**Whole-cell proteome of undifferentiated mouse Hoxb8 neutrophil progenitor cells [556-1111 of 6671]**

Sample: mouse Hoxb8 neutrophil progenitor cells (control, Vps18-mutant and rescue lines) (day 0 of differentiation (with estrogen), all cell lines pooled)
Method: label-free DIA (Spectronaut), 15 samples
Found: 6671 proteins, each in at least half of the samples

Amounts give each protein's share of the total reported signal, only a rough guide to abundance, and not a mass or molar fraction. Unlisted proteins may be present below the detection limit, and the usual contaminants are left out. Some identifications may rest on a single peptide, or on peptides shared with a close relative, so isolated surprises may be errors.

| rank | gene name | amount (ppm) | found in |
| --- | --- | --- | --- |
| 556 | Csnk2a1 | 300 | 15/15 |
| 557 | Nudcd2 | 300 | 15/15 |
| 558 | Rab5c | 300 | 15/15 |
| 559 | Vps52 | 300 | 15/15 |
| 560 | Cat | 290 | 15/15 |
| 561 | Uba2 | 290 | 15/15 |
| 562 | Atp5pb | 290 | 15/15 |
| 563 | Cpsf6 | 290 | 15/15 |
| 564 | Vat1 | 290 | 15/15 |
| 565 | Psmb2 | 290 | 15/15 |
| 566 | Hadha | 290 | 15/15 |
| 567 | Eif1 | 290 | 15/15 |
| 568 | Hsd17b10 | 290 | 15/15 |
| 569 | Ftl1 | 290 | 15/15 |
| 570 | Ywhag | 290 | 15/15 |
| 571 | Ahsa1 | 290 | 15/15 |
| 572 | Ppp1ca | 290 | 15/15 |
| 573 | Rab7a | 290 | 15/15 |
| 574 | Rpl37 | 290 | 15/15 |
| 575 | Eif3j1 | 290 | 15/15 |
| 576 | Arglu1 | 290 | 15/15 |
| 577 | Bri3bp | 290 | 15/15 |
| 578 | Gcn1 | 290 | 15/15 |
| 579 | Ass1 | 290 | 15/15 |
| 580 | Psmb6 | 290 | 15/15 |
| 581 | Pex3 | 290 | 15/15 |
| 582 | Tpp2 | 290 | 15/15 |
| 583 | Pwp1 | 290 | 15/15 |
| 584 | Btf3 | 280 | 15/15 |
| 585 | Copa | 280 | 15/15 |
| 586 | Stt3a | 280 | 15/15 |
| 587 | Vrk1 | 280 | 15/15 |
| 588 | Sec11a | 280 | 15/15 |
| 589 | Aldh9a1 | 280 | 15/15 |
| 590 | Eif1ax | 280 | 15/15 |
| 591 | Myo1g | 280 | 15/15 |
| 592 | Shank3 | 280 | 15/15 |
| 593 | S100a8 | 280 | 14/15 |
| 594 | Gsr | 280 | 15/15 |
| 595 | Snrnp200 | 280 | 15/15 |
| 596 | Igf2bp3 | 280 | 15/15 |
| 597 | Pgm1 | 280 | 15/15 |
| 598 | Dpy30 | 280 | 15/15 |
| 599 | Lars1 | 280 | 15/15 |
| 600 | Idh1 | 280 | 15/15 |
| 601 | Ppp1cb | 280 | 15/15 |
| 602 | Rpp40 | 280 | 15/15 |
| 603 | Rbbp7 | 270 | 15/15 |
| 604 | Gstm1 | 270 | 15/15 |
| 605 | Eif2s2 | 270 | 15/15 |
| 606 | Akr1b1 | 270 | 15/15 |
| 607 | Edf1 | 270 | 15/15 |
| 608 | Numa1 | 270 | 15/15 |
| 609 | Arpc4 | 270 | 15/15 |
| 610 | Fen1 | 270 | 15/15 |
| 611 | Ywhaq | 270 | 15/15 |
| 612 | Lamp2 | 270 | 15/15 |
| 613 | Nap1l4 | 270 | 15/15 |
| 614 | St13 | 270 | 15/15 |
| 615 | Papss2 | 270 | 15/15 |
| 616 | Dcps | 270 | 15/15 |
| 617 | Polr3d | 270 | 15/15 |
| 618 | Lmnb2 | 270 | 15/15 |
| 619 | Nup93 | 270 | 15/15 |
| 620 | Psmb8 | 270 | 15/15 |
| 621 | Gars1 | 270 | 15/15 |
| 622 | Acp1 | 260 | 15/15 |
| 623 | Aprt | 260 | 15/15 |
| 624 | Immt | 260 | 15/15 |
| 625 | Ilf3 | 260 | 15/15 |
| 626 | Ctsz | 260 | 15/15 |
| 627 | Nif3l1 | 260 | 15/15 |
| 628 | Atp5f1d | 260 | 15/15 |
| 629 | Coro1b | 260 | 15/15 |
| 630 | Emp3 | 260 | 14/15 |
| 631 | Ptprc | 260 | 15/15 |
| 632 | Rab11b | 260 | 15/15 |
| 633 | Bop1 | 260 | 15/15 |
| 634 | Ppp6r1 | 260 | 15/15 |
| 635 | Itgb1 | 260 | 15/15 |
| 636 | Ddx1 | 260 | 15/15 |
| 637 | Qars1 | 260 | 15/15 |
| 638 | Ero1a | 260 | 15/15 |
| 639 | Ptges3 | 260 | 15/15 |
| 640 | Rad23b | 260 | 15/15 |
| 641 | Suclg2 | 260 | 15/15 |
| 642 | Phpt1 | 260 | 15/15 |
| 643 | Ide | 260 | 15/15 |
| 644 | Pgls | 250 | 15/15 |
| 645 | Aars1 | 250 | 15/15 |
| 646 | Dlat | 250 | 15/15 |
| 647 | Cd47 | 250 | 15/15 |
| 648 | Sf3a1 | 250 | 15/15 |
| 649 | Eif6 | 250 | 15/15 |
| 650 | Exoc8 | 250 | 15/15 |
| 651 | Acat2 | 250 | 15/15 |
| 652 | Bdh1 | 250 | 15/15 |
| 653 | Sdhb | 250 | 15/15 |
| 654 | Sptbn1 | 250 | 15/15 |
| 655 | Idh3a | 250 | 15/15 |
| 656 | Tmem43 | 250 | 15/15 |
| 657 | Abce1 | 250 | 15/15 |
| 658 | Atp6v1a | 250 | 15/15 |
| 659 | Rps17 | 250 | 15/15 |
| 660 | Fbl | 250 | 15/15 |
| 661 | Actn4 | 250 | 15/15 |
| 662 | Mta2 | 250 | 15/15 |
| 663 | Fam107b | 250 | 15/15 |
| 664 | Psmg2 | 250 | 15/15 |
| 665 | Arid1a | 250 | 15/15 |
| 666 | Arpp19 | 250 | 15/15 |
| 667 | Mrpl12 | 250 | 15/15 |
| 668 | H2ac21 | 240 | 15/15 |
| 669 | Get3 | 240 | 15/15 |
| 670 | Dhfr | 240 | 15/15 |
| 671 | Nop2 | 240 | 15/15 |
| 672 | Fastk | 240 | 15/15 |
| 673 | Xpo1 | 240 | 15/15 |
| 674 | Samsn1 | 240 | 15/15 |
| 675 | Sash3 | 240 | 15/15 |
| 676 | Srp68 | 240 | 15/15 |
| 677 | Nsfl1c | 240 | 15/15 |
| 678 | Sepsecs | 240 | 15/15 |
| 679 | Cmpk1 | 240 | 15/15 |
| 680 | Psmd2 | 240 | 15/15 |
| 681 | Clpx | 240 | 15/15 |
| 682 | Fkbp1a | 240 | 15/15 |
| 683 | Snrpb | 240 | 15/15 |
| 684 | Ezr | 240 | 15/15 |
| 685 | Psmd5 | 240 | 15/15 |
| 686 | Dek | 240 | 15/15 |
| 687 | Kars1 | 240 | 15/15 |
| 688 | Hadh | 240 | 15/15 |
| 689 | Ddx17 | 240 | 15/15 |
| 690 | Dnajb11 | 240 | 15/15 |
| 691 | Dynll1 | 240 | 15/15 |
| 692 | Mrps34 | 240 | 15/15 |
| 693 | Pfas | 240 | 15/15 |
| 694 | Lrpprc | 240 | 15/15 |
| 695 | Snrpa | 240 | 15/15 |
| 696 | Prpf8 | 230 | 15/15 |
| 697 | Samm50 | 230 | 15/15 |
| 698 | Spcs2 | 230 | 15/15 |
| 699 | Bcat2 | 230 | 15/15 |
| 700 | Sfxn1 | 230 | 15/15 |
| 701 | Acin1 | 230 | 15/15 |
| 702 | Manf | 230 | 15/15 |
| 703 | Rad51ap1 | 230 | 15/15 |
| 704 | Gng12 | 230 | 15/15 |
| 705 | Stt3b | 230 | 15/15 |
| 706 | Gm20425 | 230 | 15/15 |
| 707 | Dnajc8 | 230 | 15/15 |
| 708 | Cisd2 | 230 | 15/15 |
| 709 | Api5 | 230 | 15/15 |
| 710 | Tcea1 | 230 | 15/15 |
| 711 | Ctsd | 230 | 15/15 |
| 712 | Ybx3 | 230 | 15/15 |
| 713 | 1700009N14Rik | 230 | 15/15 |
| 714 | Lig1 | 230 | 15/15 |
| 715 | Cox7c | 230 | 15/15 |
| 716 | Actl6a | 230 | 15/15 |
| 717 | Adam10 | 230 | 15/15 |
| 718 | Vps4b | 230 | 15/15 |
| 719 | M6pr | 230 | 15/15 |
| 720 | Fus | 230 | 15/15 |
| 721 | Ppp2r1a | 230 | 15/15 |
| 722 | Ubxn1 | 230 | 15/15 |
| 723 | Stoml2 | 230 | 15/15 |
| 724 | Psma1 | 230 | 15/15 |
| 725 | Dpm1 | 230 | 15/15 |
| 726 | Xpo5 | 230 | 15/15 |
| 727 | Smarca5 | 220 | 15/15 |
| 728 | Arpc2 | 220 | 15/15 |
| 729 | Pin1 | 220 | 15/15 |
| 730 | Npc2 | 220 | 15/15 |
| 731 | Sar1a | 220 | 15/15 |
| 732 | Chmp4b | 220 | 15/15 |
| 733 | Rangap1 | 220 | 15/15 |
| 734 | Eif4a3 | 220 | 15/15 |
| 735 | Etf1 | 220 | 15/15 |
| 736 | Efhd2 | 220 | 15/15 |
| 737 | Nfu1 | 220 | 15/15 |
| 738 | Colgalt1 | 220 | 15/15 |
| 739 | Msh6 | 220 | 15/15 |
| 740 | Mapre1 | 220 | 15/15 |
| 741 | Nudt21 | 220 | 15/15 |
| 742 | Ncf1 | 220 | 15/15 |
| 743 | Arf4 | 220 | 15/15 |
| 744 | Rnpep | 220 | 15/15 |
| 745 | Srsf4 | 220 | 15/15 |
| 746 | Psmb7 | 220 | 15/15 |
| 747 | Eloc | 220 | 15/15 |
| 748 | Vps29 | 220 | 15/15 |
| 749 | Mthfd1l | 220 | 15/15 |
| 750 | Cstb | 220 | 15/15 |
| 751 | Dhx15 | 220 | 15/15 |
| 752 | Bin2 | 220 | 15/15 |
| 753 | Sec61b | 220 | 15/15 |
| 754 | Nudt5 | 220 | 15/15 |
| 755 | Nono | 210 | 15/15 |
| 756 | Rprd2 | 210 | 15/15 |
| 757 | Psmd13 | 210 | 15/15 |
| 758 | Nampt | 210 | 15/15 |
| 759 | Smu1 | 210 | 15/15 |
| 760 | Atp5pf | 210 | 15/15 |
| 761 | Eif3i | 210 | 15/15 |
| 762 | Prep | 210 | 15/15 |
| 763 | Mtf2 | 210 | 15/15 |
| 764 | Hprt1 | 210 | 15/15 |
| 765 | Wars1 | 210 | 15/15 |
| 766 | Dync1h1 | 210 | 15/15 |
| 767 | Plin3 | 210 | 15/15 |
| 768 | Akr1a1 | 210 | 15/15 |
| 769 | Tpd52l2 | 210 | 15/15 |
| 770 | Fabp5 | 210 | 15/15 |
| 771 | Man2b1 | 210 | 15/15 |
| 772 | Lrrc47 | 210 | 15/15 |
| 773 | Sarnp | 210 | 15/15 |
| 774 | Rars1 | 210 | 15/15 |
| 775 | Plod3 | 210 | 15/15 |
| 776 | Rpa1 | 210 | 15/15 |
| 777 | Fkbp5 | 210 | 15/15 |
| 778 | Limd2 | 210 | 15/15 |
| 779 | Ogdh | 210 | 15/15 |
| 780 | Rrm1 | 210 | 15/15 |
| 781 | Arpc3 | 210 | 15/15 |
| 782 | Tmem33 | 210 | 15/15 |
| 783 | Rrbp1 | 210 | 15/15 |
| 784 | Dhx37 | 210 | 15/15 |
| 785 | Sun2 | 200 | 15/15 |
| 786 | Acat1 | 200 | 15/15 |
| 787 | Nop58 | 200 | 15/15 |
| 788 | Ddx18 | 200 | 15/15 |
| 789 | Uba3 | 200 | 15/15 |
| 790 | Erp44 | 200 | 15/15 |
| 791 | Atp11c | 200 | 15/15 |
| 792 | Sec24b | 200 | 15/15 |
| 793 | Arpc5 | 200 | 15/15 |
| 794 | Adk | 200 | 15/15 |
| 795 | Lyar | 200 | 15/15 |
| 796 | Lonp1 | 200 | 15/15 |
| 797 | Bclaf1 | 200 | 15/15 |
| 798 | Sars1 | 200 | 15/15 |
| 799 | Ppm1g | 200 | 15/15 |
| 800 | Rbm8a | 200 | 15/15 |
| 801 | Psmd7 | 200 | 15/15 |
| 802 | Cd63 | 200 | 15/15 |
| 803 | Vps35 | 200 | 15/15 |
| 804 | Coro1c | 200 | 15/15 |
| 805 | Pnp | 200 | 15/15 |
| 806 | Tnpo1 | 200 | 15/15 |
| 807 | Ripk3 | 200 | 15/15 |
| 808 | Ubl5 | 200 | 15/15 |
| 809 | Itpa | 200 | 15/15 |
| 810 | Ncln | 200 | 15/15 |
| 811 | Gm5936 | 200 | 15/15 |
| 812 | Mesd | 200 | 15/15 |
| 813 | Psmd3 | 200 | 15/15 |
| 814 | Gspt1 | 200 | 15/15 |
| 815 | Cyb5r3 | 200 | 15/15 |
| 816 | Uggt1 | 200 | 15/15 |
| 817 | Tmed5 | 200 | 15/15 |
| 818 | Drg1 | 200 | 15/15 |
| 819 | Sgpl1 | 200 | 15/15 |
| 820 | Strap | 190 | 15/15 |
| 821 | Vav1 | 190 | 15/15 |
| 822 | Puf60 | 190 | 15/15 |
| 823 | Fdps | 190 | 15/15 |
| 824 | Pgrmc1 | 190 | 15/15 |
| 825 | Hic2 | 190 | 15/15 |
| 826 | Hk1 | 190 | 15/15 |
| 827 | Gar1 | 190 | 15/15 |
| 828 | Mat2b | 190 | 15/15 |
| 829 | Scamp3 | 190 | 15/15 |
| 830 | Naa50 | 190 | 15/15 |
| 831 | Hsd17b12 | 190 | 15/15 |
| 832 | Gpd1l | 190 | 15/15 |
| 833 | Hmgcs1 | 190 | 15/15 |
| 834 | Ddx42 | 190 | 15/15 |
| 835 | Fkbp11 | 190 | 15/15 |
| 836 | Tomm34 | 190 | 15/15 |
| 837 | Oxa1l | 190 | 15/15 |
| 838 | Bak1 | 190 | 15/15 |
| 839 | Kti12 | 190 | 15/15 |
| 840 | Cdc5l | 190 | 15/15 |
| 841 | Vkorc1l1 | 190 | 15/15 |
| 842 | Iars1 | 190 | 15/15 |
| 843 | Scp2 | 190 | 15/15 |
| 844 | Psme3 | 190 | 15/15 |
| 845 | Tmco1 | 190 | 15/15 |
| 846 | Cd34 | 190 | 15/15 |
| 847 | Sf3b3 | 190 | 15/15 |
| 848 | Anxa7 | 190 | 15/15 |
| 849 | F13a1 | 190 | 15/15 |
| 850 | Lsm8 | 190 | 15/15 |
| 851 | Supt16h | 190 | 15/15 |
| 852 | Sumo2 | 190 | 15/15 |
| 853 | Acadl | 190 | 15/15 |
| 854 | Adrm1 | 190 | 15/15 |
| 855 | Nsun2 | 190 | 15/15 |
| 856 | Ndufc2 | 190 | 15/15 |
| 857 | Wdhd1 | 190 | 15/15 |
| 858 | Nap1l1 | 190 | 15/15 |
| 859 | Pbdc1 | 190 | 15/15 |
| 860 | Tyms | 190 | 15/15 |
| 861 | Dtymk | 190 | 15/15 |
| 862 | Nars1 | 190 | 15/15 |
| 863 | Sts | 190 | 15/15 |
| 864 | Dpp3 | 180 | 15/15 |
| 865 | H2-K1 | 180 | 15/15 |
| 866 | Samhd1 | 180 | 15/15 |
| 867 | Ctbp1 | 180 | 15/15 |
| 868 | Asns | 180 | 15/15 |
| 869 | Cand1 | 180 | 15/15 |
| 870 | Pla2g4a | 180 | 15/15 |
| 871 | Arl6ip1 | 180 | 14/15 |
| 872 | Pip5k1b | 180 | 14/15 |
| 873 | Sap18 | 180 | 15/15 |
| 874 | Copb2 | 180 | 15/15 |
| 875 | Sub1 | 180 | 15/15 |
| 876 | Dnm1l | 180 | 15/15 |
| 877 | Atp1a3 | 180 | 15/15 |
| 878 | Bid | 180 | 15/15 |
| 879 | Asf1a | 180 | 15/15 |
| 880 | Tars1 | 180 | 15/15 |
| 881 | Commd5 | 180 | 15/15 |
| 882 | S100a11 | 180 | 15/15 |
| 883 | Glod4 | 180 | 15/15 |
| 884 | Acads | 180 | 15/15 |
| 885 | Spn | 180 | 15/15 |
| 886 | Gfm1 | 180 | 15/15 |
| 887 | Sqstm1 | 180 | 15/15 |
| 888 | Pdhb | 180 | 15/15 |
| 889 | Psmd12 | 180 | 15/15 |
| 890 | Tars2 | 180 | 15/15 |
| 891 | Ddb1 | 180 | 15/15 |
| 892 | Kcnab2 | 180 | 15/15 |
| 893 | G6pdx | 180 | 15/15 |
| 894 | Nsf | 180 | 15/15 |
| 895 | Chordc1 | 180 | 15/15 |
| 896 | Ncapd2 | 180 | 15/15 |
| 897 | Thrap3 | 180 | 15/15 |
| 898 | Atp2a3 | 180 | 15/15 |
| 899 | Xrn2 | 180 | 15/15 |
| 900 | Srsf10 | 180 | 15/15 |
| 901 | Eif3k | 180 | 15/15 |
| 902 | Jpt2 | 180 | 15/15 |
| 903 | Nmral1 | 180 | 15/15 |
| 904 | Atp6v1b2 | 180 | 15/15 |
| 905 | Emb | 180 | 15/15 |
| 906 | Dock2 | 180 | 15/15 |
| 907 | Hars1 | 180 | 15/15 |
| 908 | Aifm1 | 180 | 15/15 |
| 909 | Ube2d2 | 180 | 15/15 |
| 910 | Timm13 | 180 | 15/15 |
| 911 | Nvl | 180 | 15/15 |
| 912 | Mapre2 | 180 | 15/15 |
| 913 | Timm50 | 180 | 15/15 |
| 914 | Sec63 | 180 | 15/15 |
| 915 | Prmt1 | 180 | 15/15 |
| 916 | Clns1a | 180 | 15/15 |
| 917 | Hnrnpul1 | 180 | 15/15 |
| 918 | Tpr | 180 | 15/15 |
| 919 | Bzw1 | 180 | 15/15 |
| 920 | Bub3 | 180 | 15/15 |
| 921 | Cep85 | 180 | 15/15 |
| 922 | Supt4h1a/Supt4h1b | 180 | 15/15 |
| 923 | Ppil1 | 180 | 15/15 |
| 924 | Rpl32-ps | 170 | 15/15 |
| 925 | Nrgn | 170 | 15/15 |
| 926 | Gorasp2 | 170 | 15/15 |
| 927 | Ampd2 | 170 | 15/15 |
| 928 | Pdap1 | 170 | 15/15 |
| 929 | D17h6s53e | 170 | 15/15 |
| 930 | Rab27a | 170 | 15/15 |
| 931 | Snx5 | 170 | 15/15 |
| 932 | Smc4 | 170 | 15/15 |
| 933 | Tra2b | 170 | 15/15 |
| 934 | Pdcd6ip | 170 | 15/15 |
| 935 | Ndufs1 | 170 | 15/15 |
| 936 | Slc25a11 | 170 | 15/15 |
| 937 | Adsl | 170 | 15/15 |
| 938 | Csnk2b | 170 | 15/15 |
| 939 | 1700037C18Rik | 170 | 15/15 |
| 940 | Hibadh | 170 | 15/15 |
| 941 | Slc25a4 | 170 | 15/15 |
| 942 | Dis3l2 | 170 | 15/15 |
| 943 | Mrps5 | 170 | 15/15 |
| 944 | Pabpc4 | 170 | 15/15 |
| 945 | Pak2 | 170 | 15/15 |
| 946 | Acaa2 | 170 | 15/15 |
| 947 | Trmt112 | 170 | 15/15 |
| 948 | Idi1 | 170 | 15/15 |
| 949 | Tmx4 | 170 | 15/15 |
| 950 | Macf1 | 170 | 15/15 |
| 951 | Nmt1 | 170 | 15/15 |
| 952 | Eif5b | 170 | 15/15 |
| 953 | Idh3b | 170 | 15/15 |
| 954 | Apmap | 170 | 15/15 |
| 955 | Qdpr | 170 | 15/15 |
| 956 | Abcf2 | 170 | 15/15 |
| 957 | Dock8 | 170 | 15/15 |
| 958 | Cndp2 | 170 | 15/15 |
| 959 | Zfr | 170 | 15/15 |
| 960 | Psmd1 | 170 | 15/15 |
| 961 | Dnm2 | 170 | 15/15 |
| 962 | Hpse | 170 | 15/15 |
| 963 | Hmgb3 | 170 | 15/15 |
| 964 | Mtpn | 170 | 15/15 |
| 965 | Ppp1cc | 170 | 15/15 |
| 966 | Lclat1 | 170 | 15/15 |
| 967 | Hcfc1 | 170 | 15/15 |
| 968 | Tmx3 | 170 | 15/15 |
| 969 | Arhgef2 | 170 | 15/15 |
| 970 | Impa1 | 170 | 15/15 |
| 971 | Ncstn | 170 | 15/15 |
| 972 | Ptrh2 | 170 | 15/15 |
| 973 | Usp14 | 160 | 15/15 |
| 974 | Sar1b | 160 | 15/15 |
| 975 | Lrg1 | 160 | 12/15 |
| 976 | Ube2k | 160 | 15/15 |
| 977 | Hcls1 | 160 | 15/15 |
| 978 | Pelp1 | 160 | 15/15 |
| 979 | Ehd4 | 160 | 15/15 |
| 980 | Psmd11 | 160 | 15/15 |
| 981 | Naa15 | 160 | 15/15 |
| 982 | Wdr12 | 160 | 15/15 |
| 983 | Bax | 160 | 15/15 |
| 984 | Nomo1 | 160 | 15/15 |
| 985 | Dync1i2 | 160 | 15/15 |
| 986 | Stag2 | 160 | 15/15 |
| 987 | Plcg2 | 160 | 15/15 |
| 988 | Eif5 | 160 | 15/15 |
| 989 | Sec31a | 160 | 15/15 |
| 990 | Irf2bp2 | 160 | 15/15 |
| 991 | Farsa | 160 | 15/15 |
| 992 | Timm8a1 | 160 | 15/15 |
| 993 | Rab9a | 160 | 15/15 |
| 994 | Pdcd4 | 160 | 15/15 |
| 995 | Copb1 | 160 | 15/15 |
| 996 | Pmpca | 160 | 15/15 |
| 997 | B2m | 160 | 15/15 |
| 998 | Cops3 | 160 | 15/15 |
| 999 | Nat10 | 160 | 15/15 |
| 1000 | Srp72 | 160 | 15/15 |
| 1001 | Mug1 | 160 | 15/15 |
| 1002 | Dnpep | 160 | 15/15 |
| 1003 | Plscr3 | 160 | 15/15 |
| 1004 | Nnt | 160 | 15/15 |
| 1005 | Tsn | 160 | 15/15 |
| 1006 | Parp1 | 160 | 15/15 |
| 1007 | Arhgef17 | 160 | 15/15 |
| 1008 | Sod2 | 160 | 15/15 |
| 1009 | Cdk6 | 160 | 15/15 |
| 1010 | Msh2 | 160 | 15/15 |
| 1011 | Srp54c | 160 | 15/15 |
| 1012 | Lgals9 | 160 | 15/15 |
| 1013 | Ranbp2 | 160 | 15/15 |
| 1014 | Hdac2 | 160 | 15/15 |
| 1015 | Mrto4 | 160 | 15/15 |
| 1016 | Plp2 | 160 | 15/15 |
| 1017 | Nt5dc2 | 160 | 15/15 |
| 1018 | Acadm | 160 | 15/15 |
| 1019 | Sec61g | 160 | 15/15 |
| 1020 | Ctsa | 160 | 15/15 |
| 1021 | Lta4h | 160 | 15/15 |
| 1022 | Septin11 | 160 | 15/15 |
| 1023 | Myo1f | 160 | 15/15 |
| 1024 | Glo1 | 160 | 15/15 |
| 1025 | Hnrnph1 | 160 | 15/15 |
| 1026 | Cpne1 | 160 | 15/15 |
| 1027 | Sh3bgrl | 160 | 15/15 |
| 1028 | RTRAF | 160 | 15/15 |
| 1029 | Fth1 | 150 | 15/15 |
| 1030 | Ndufa10 | 150 | 15/15 |
| 1031 | Dnajc2 | 150 | 15/15 |
| 1032 | Cyfip1 | 150 | 15/15 |
| 1033 | Ppp2r1b | 150 | 15/15 |
| 1034 | Zc3h15 | 150 | 15/15 |
| 1035 | Cst7 | 150 | 15/15 |
| 1036 | Tbcb | 150 | 15/15 |
| 1037 | Aimp1 | 150 | 15/15 |
| 1038 | Sh3bp1 | 150 | 15/15 |
| 1039 | Snrpd1 | 150 | 15/15 |
| 1040 | Fubp3 | 150 | 15/15 |
| 1041 | Pfdn2 | 150 | 15/15 |
| 1042 | Cpne3 | 150 | 15/15 |
| 1043 | Cluh | 150 | 15/15 |
| 1044 | Mrps23 | 150 | 15/15 |
| 1045 | Prkacb | 150 | 15/15 |
| 1046 | Srpra | 150 | 15/15 |
| 1047 | Rab10 | 150 | 15/15 |
| 1048 | Paox | 150 | 15/15 |
| 1049 | Smarca4 | 150 | 15/15 |
| 1050 | Gtpbp4 | 150 | 15/15 |
| 1051 | Rab1b | 150 | 15/15 |
| 1052 | Celf2 | 150 | 15/15 |
| 1053 | Uqcrq | 150 | 15/15 |
| 1054 | Erap1 | 150 | 15/15 |
| 1055 | Pycard | 150 | 15/15 |
| 1056 | Clint1 | 150 | 15/15 |
| 1057 | Zc3h7a | 150 | 15/15 |
| 1058 | Nedd4 | 150 | 15/15 |
| 1059 | Sdf2l1 | 150 | 15/15 |
| 1060 | Septin9 | 150 | 15/15 |
| 1061 | Oxsr1 | 150 | 15/15 |
| 1062 | Btf3l4 | 150 | 15/15 |
| 1063 | Psmb4 | 150 | 15/15 |
| 1064 | Ewsr1 | 150 | 15/15 |
| 1065 | Cdc37 | 150 | 15/15 |
| 1066 | Ubtf | 150 | 15/15 |
| 1067 | Pitrm1 | 150 | 15/15 |
| 1068 | Hmcn1 | 150 | 15/15 |
| 1069 | Nt5c | 150 | 15/15 |
| 1070 | Anxa11 | 150 | 15/15 |
| 1071 | Ubl7 | 150 | 15/15 |
| 1072 | Tm9sf4 | 150 | 15/15 |
| 1073 | Btk | 150 | 15/15 |
| 1074 | Rbm25 | 150 | 15/15 |
| 1075 | Nherf1 | 150 | 15/15 |
| 1076 | Cnn3 | 150 | 15/15 |
| 1077 | Surf4 | 150 | 15/15 |
| 1078 | Nans | 150 | 15/15 |
| 1079 | Mob1b/Mob1a | 150 | 15/15 |
| 1080 | Pafah1b1 | 150 | 15/15 |
| 1081 | Smc1a | 150 | 15/15 |
| 1082 | Uqcrb | 150 | 15/15 |
| 1083 | Dkc1 | 150 | 15/15 |
| 1084 | Rnmt | 150 | 15/15 |
| 1085 | G3bp2 | 150 | 15/15 |
| 1086 | Timm44 | 150 | 15/15 |
| 1087 | Sf3b5 | 150 | 15/15 |
| 1088 | Rsu1 | 140 | 15/15 |
| 1089 | Ncf2 | 140 | 15/15 |
| 1090 | Psma2 | 140 | 15/15 |
| 1091 | Nup133 | 140 | 15/15 |
| 1092 | Vcl | 140 | 15/15 |
| 1093 | Echs1 | 140 | 15/15 |
| 1094 | Thumpd1 | 140 | 15/15 |
| 1095 | Atp5mg | 140 | 15/15 |
| 1096 | Pds5a | 140 | 15/15 |
| 1097 | Eif4g2 | 140 | 15/15 |
| 1098 | Atad3a | 140 | 15/15 |
| 1099 | Sucla2 | 140 | 15/15 |
| 1100 | Exoc1 | 140 | 15/15 |
| 1101 | Ptgr1 | 140 | 15/15 |
| 1102 | Tomm70 | 140 | 15/15 |
| 1103 | Trmt2a | 140 | 15/15 |
| 1104 | Xpnpep1 | 140 | 15/15 |
| 1105 | Ppat | 140 | 15/15 |
| 1106 | Vav3 | 140 | 15/15 |
| 1107 | Ncoa5 | 140 | 15/15 |
| 1108 | Aimp2 | 140 | 15/15 |
| 1109 | Itgb2 | 140 | 15/15 |
| 1110 | Hmox2 | 140 | 15/15 |
| 1111 | Actr2 | 140 | 15/15 |